**RNASE4 Ribonuclease 4 in Homo sapiens [P34096]**

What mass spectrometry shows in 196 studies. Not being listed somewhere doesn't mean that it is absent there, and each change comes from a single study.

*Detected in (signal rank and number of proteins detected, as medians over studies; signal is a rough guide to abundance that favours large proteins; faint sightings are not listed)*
* intervertebral disc: rank 26 of 750 (2 studies, 19 to 32)
* NP/inner annulus fibrosus: rank 39 of 990 (1 study)
* inner annulus fibrosus: rank 41 of 970 (1 study)
* nucleus pulposus: rank 47 of 830 (1 study)
* outer annulus fibrosus: rank 71 of 1500 (1 study)
* cartilage: rank 61 of 620 (1 study)
* semen: rank 110 of 1300 (2 studies, 85 to 130)
* articular cartilage deep zone: rank 31 of 99 (1 study)
* seminal plasma: rank 70 of 460 (2 studies, 67 to 72)
* articular cartilage: rank 110 of 630 (3 studies, 98 to 230)
* tear fluid: rank 220 of 2100 (8 studies, middle half 180 to 300)
* intervertebral disc (Homo sapiens with Mycobacterium tuberculosis): rank 190 of 1400 (1 study)
* aortic valve: rank 350 of 3800 (1 study)
* articular cartilage middle zone: rank 61 of 110 (1 study)
* tear fluid and conjunctival cells: rank 200 of 1100 (1 study)
* carotid artery: rank 320 of 2200 (1 study)
* sputum: rank 340 of 1800 (3 studies, 310 to 390)
* vitreous humor: rank 190 of 560 (3 studies, 190 to 300)
* aqueous humor: rank 260 of 740 (6 studies, 32 to 330)
* saliva (microbial community with Homo sapiens): rank 350 of 1200 (2 studies, 330 to 360)
* bronchoalveolar lavage fluid: rank 460 of 1800 (3 studies, 400 to 900)
* breast milk: rank 240 of 460 (1 study)
* cerebrospinal fluid: rank 320 of 820 (24 studies, middle half 260 to 400)
* ovary: rank 550 of 2300 (1 study)
* lens capsule: rank 310 of 680 (2 studies, 140 to 480)
* thoracic aorta: rank 1100 of 6800 (1 study)
* follicular fluid: rank 410 of 980 (1 study)
* blood plasma: rank 380 of 840 (7 studies, 280 to 460)
* coronary artery: rank 400 of 880 (1 study)
* surgical drain fluid: rank 560 of 1700 (1 study)
* meninges: rank 770 of 3100 (1 study)
* articular chondrocytes: rank 1200 of 7200 (1 study)
* saliva: rank 400 of 820 (5 studies, 190 to 560)
* blood serum: rank 310 of 480 (3 studies, 280 to 750)
* carotid atherosclerotic plaque: rank 970 of 4400 (1 study)
* ocular surface: rank 660 of 1600 (1 study)
* urine: rank 510 of 910 (2 studies, 360 to 660)
* sweat: rank 530 of 920 (2 studies, 510 to 540)
* mural thrombus: rank 840 of 1700 (1 study)
* femoral artery: rank 1200 of 3600 (1 study)
* drain fluid: rank 790 of 1500 (1 study)
* cartilage chondrocytes: rank 1200 of 3100 (1 study)
* 3D intestinal model: rank 740 of 1100 (1 study)
* melanoma: rank 1600 of 4800 (1 study)
* dental plaque (microbial community with Homo sapiens): rank 1100 of 2500 (1 study)
* amniotic fluid: rank 980 of 1700 (2 studies, 960 to 1000)
* infrarenal aorta: rank 1200 of 2300 (1 study)
* sonicate fluid: rank 1300 of 2700 (1 study)
* uterine fluid: rank 1200 of 2400 (1 study)
* occipital artery: rank 1700 of 4200 (1 study)
* sperm: rank 1700 of 4000 (7 studies, 350 to 3000)
* skin: rank 1600 of 3700 (5 studies, 1300 to 2800)
* heart: rank 1900 of 4300 (2 studies, 1600 to 2100)
* anterior lens capsule: rank 2200 of 5500 (1 study)
* kidney: rank 1500 of 2700 (4 studies, 1400 to 3100)
* colon: rank 2100 of 4400 (2 studies, 1300 to 2800)
* hepatocyte spheroids: rank 1900 of 3700 (1 study)
* mitral valve: rank 1800 of 3000 (1 study)
* lung: rank 3200 of 8800 (3 studies, 1300 to 3700)
* synovial membrane: rank 3000 of 7000 (1 study)
* soleus muscle: rank 2700 of 5800 (1 study)
* myocardium: rank 2800 of 6000 (1 study)
* colon mucosa: rank 2700 of 4900 (1 study)
* pancreatic neuroendocrine neoplasm: rank 3300 of 7000 (1 study)
* left atrium: rank 2900 of 5300 (1 study)
* pleura: rank 3100 of 5500 (1 study)
* kidney cortex: rank 3400 of 6200 (1 study)
* pancreatic tumor: rank 4000 of 8200 (2 studies, 2800 to 5300)
* breast: rank 3800 of 7300 (1 study)
* right atrium: rank 3400 of 5200 (2 studies, 3200 to 3500)
* liver metastasis: rank 3900 of 7000 (1 study)
* peripheral blood leukemia cells: rank 3500 of 5500 (1 study)
* esophagus: rank 3700 of 6000 (1 study)
* peripheral blood AML blasts: rank 3600 of 5500 (1 study)
* head and neck squamous cell carcinoma tumor: rank 4800 of 9200 (1 study)
* kidney tubulointerstitium: rank 4200 of 6800 (1 study)
* liver spheroids: rank 3900 of 5900 (1 study)
* SW620 cells: rank 4400 of 7200 (1 study)
* colorectal tumor: rank 6100 of 10000 (1 study)
* LS180 cells: rank 7600 of 11000 (1 study)

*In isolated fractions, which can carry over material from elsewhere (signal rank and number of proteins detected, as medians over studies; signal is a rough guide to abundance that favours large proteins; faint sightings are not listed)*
* aorta, heparin cation exchange peak: rank 34 of 1900 (1 study)
* colorectal cancer organoids, culture medium: rank 76 of 3700 (1 study)
* articular cartilage explants, culture medium: rank 37 of 460 (1 study)
* osteochondral explant culture medium, culture medium: rank 72 of 450 (1 study)
* salivary pellicle, 3-min pellicle: rank 73 of 350 (1 study)
* HepG2 cells, culture medium: rank 180 of 1100 (1 study)
* blood serum, depleted of abundant proteins: rank 150 of 740 (2 studies, 51 to 250)
* SW480 cells, culture medium: rank 410 of 5100 (1 study)
* pancreatic stellate cells, culture medium: rank 190 of 1100 (1 study)
* iPSC-derived cardiomyocytes, culture medium: rank 230 of 1500 (1 study)
* bone marrow mesenchymal stromal cells, culture medium: rank 270 of 1900 (1 study)
* ASC52telo cells, extracellular vesicles: rank 400 of 3700 (1 study)
* HT-29 cells, culture medium: rank 310 of 2200 (1 study)
* HaCaT cells, culture medium: rank 250 of 1300 (1 study)
* aorta, whole extract: rank 250 of 1200 (1 study)
* dental pulp stem cells, culture medium: rank 350 of 2300 (1 study)
* RKO cells, culture medium: rank 350 of 2200 (1 study)
* adipocytes, culture medium: rank 300 of 1600 (1 study)
* stem cells from human exfoliated deciduous teeth, culture medium: rank 350 of 2100 (1 study)
* seminal plasma, extracellular vesicles: rank 210 of 720 (1 study)
* MIA PaCa-2 cells, culture medium: rank 400 of 2600 (1 study)
* Caco-2 cells, culture medium: rank 370 of 2100 (2 studies, 290 to 450)
* blood plasma, depleted of abundant proteins: rank 380 of 2200 (6 studies, 170 to 660)
* AsPC-1 cells, culture medium: rank 330 of 1300 (1 study)
* MHCC97L cells, culture medium: rank 320 of 1100 (1 study)
* HCT116 cells, culture medium: rank 500 of 2400 (1 study)
* urine, extracellular vesicles: rank 430 of 1700 (1 study)
* LS1034 cells, culture medium: rank 790 of 5700 (1 study)
* PANC-1 cells, culture medium: rank 680 of 2800 (1 study)
* KM12L4a cells, culture medium: rank 690 of 2700 (1 study)
* pancreatic ductal adenocarcinoma cells, secretome: rank 890 of 3100 (1 study)
* HUVEC, culture medium: rank 900 of 3100 (1 study)
* HBEC34-KT cells, culture medium: rank 1500 of 5000 (1 study)

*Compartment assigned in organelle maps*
* cytosol (UniProt gives secreted): NCI-H1975 cells

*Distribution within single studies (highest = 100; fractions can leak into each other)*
* fractions of aorta: whole extract 100, anion exchange early peak 19, anion exchange late peak 16
* fractions of aorta: heparin cation exchange peak 100, whole extract 7, anion exchange late peak 5

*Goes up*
* albumin-depleted amniotic fluid from pregnant women | about 31-33 weeks vs about 20 weeks of gestation | 1.4x (n=7)
* human C3A hepatocellular carcinoma cells | 3D culture vs 2D culture | 4.9x (n=3)
* embryoid bodies differentiated from human HS980 embryonic stem cells vs human HS980 embryonic stem cells | embryoid body differentiation vs undifferentiated stem cells | 2.7x (n=3)
* human MCF7 breast cancer cells | long-term estrogen deprivation vs parental regular medium | 2.8x (n=3)
* conditioned medium of immortalized Duchenne muscular dystrophy human myotubes | TGFb1 (20 ng/ml, 5 h) vs untreated, both with control siRNA | 4x (n=3)
* conditioned medium of immortalized Duchenne muscular dystrophy human myotubes | TGFb1 (20 ng/ml, 5 h) vs untreated, both with SETDB1 knockdown | 6.5x (n=3)
* conditioned medium of human pancreatic stellate cells | crenolanib vs PDGFB | 2.2x (n=3)
* in vitro differentiated human SGBS adipocytes | 10 µM TBBPA vs DMSO (8 days) | 3.5x (n=4)
* chromatin fraction of human U2OS cells | H2O2 (60 min) vs untreated | 1.9x (n=4)
* urine of adult people | CKD stage 5 vs CKD stage 1 | 19x (n=9)
* urine of people in living kidney transplantation | recipients 4 weeks after transplantation vs donors before transplantation | 1.8x (n=23)

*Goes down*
* human A549 lung adenocarcinoma cells | bleomycin (60 ug/mL, 72 h) vs DMSO control | 1.7x (n=5)
* chondrocytes freshly isolated from knee cartilage of people with osteoarthritis | high-grade (degraded) vs low-grade (intact) cartilage from the same patients | 1.4x (n=68)
* cerebrospinal fluid from human donors | 0.1% blood spike-in vs no blood | 1.9x (n=4)
* cerebrospinal fluid from human donors | 1% blood spike-in vs no blood | 5.2x (n=4)
* colon tissue from colorectal cancer patients | colorectal cancer tumor vs adjacent normal tissue | 1.5x (n=45)
* culture medium of differentiated human HepaRG cells | 10 µM tebufenpyrad vs DMSO solvent control, 24 h | 7.3x (n=3)
* human induced pluripotent stem cells 201B7 vs human dermal fibroblasts HDF1388 in culture | iPSC 201B7 vs parental dermal fibroblasts | quantified only in Fibroblasts (n=3)
* human induced pluripotent stem cells differentiated into keratinocytes in culture | passage 0 vs day 17 of differentiation | quantified only in Day 17 (n=5)
* insoluble ECM fraction of human lung tissue | idiopathic pulmonary fibrosis vs non-ILD control | 16x (n=5)
* early-stage non-small cell lung cancer tumours | large cell neuroendocrine carcinoma vs adenocarcinoma | 1.3x (n=10)
* human induced pluripotent stem cell-derived retinal pigment epithelium monolayers | 12 h after enzymatic dissociation vs undissociated monolayer | 3.4x (n=3)
* human induced pluripotent stem cell-derived retinal pigment epithelium monolayers | 48 h after enzymatic dissociation vs undissociated monolayer | 3.3x (n=3)
* full-thickness skin biopsies from leg wounds of healthy older adults | 2 days after wounding vs 1 day after wounding | 2.7x (n=14)
* full-thickness skin biopsies from leg wounds of healthy older adults | 7 days after wounding vs 1 day after wounding | 2.4x (n=14)
* postoperative abdominal drain fluid from patients after pancreatic surgery | postoperative leakage vs no leakage, day 3 after surgery | 2.2x (n=14)

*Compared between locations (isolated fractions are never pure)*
* guanidine-HCl extracts of thoracic aortic aneurysm tissue from patients | anion exchange late peak vs protein extract | 5.4x lower (n=3)
* Homo sapiens culture medium | CAF secretome vs colorectal cancer cell secretome | 2x higher (n=9)
* Homo sapiens | subacromial bursa vs supraspinatus tendon | 3.6x lower (n=7)